== Arabidopsis thaliana HMA4 (Putative cadmium/zinc-transporting ATPase HMA4) [O64474] ==

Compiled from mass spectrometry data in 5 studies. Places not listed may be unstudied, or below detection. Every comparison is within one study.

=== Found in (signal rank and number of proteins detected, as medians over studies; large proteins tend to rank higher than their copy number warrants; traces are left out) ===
mature pollen; rank 1000 of 3700 (1 study)
root; rank 4000 of 6400 (2 studies, 2700 to 5200)

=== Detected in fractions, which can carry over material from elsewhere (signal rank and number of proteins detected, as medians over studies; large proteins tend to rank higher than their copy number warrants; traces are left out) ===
root, plasma membrane; rank 330 of 4800 (1 study)

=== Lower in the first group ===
8-day-old dark-grown seedlings of Arabidopsis thaliana; lon1-1 mutant vs wild type Col-0: 2× (n=3)